Title: ugp2 – UTP--glucose-1-phosphate uridylyltransferase, Xenopus tropicalis

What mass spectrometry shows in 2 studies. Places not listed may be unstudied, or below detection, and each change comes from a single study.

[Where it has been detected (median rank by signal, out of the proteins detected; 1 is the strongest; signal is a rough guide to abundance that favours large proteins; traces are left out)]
• embryo: #1000 of 1900 (1 study)
• toe tip: #1100 of 2300 (1 study)
• toe tip with claw: #1200 of 2100 (1 study)
• back skin: #1200 of 2100 (1 study)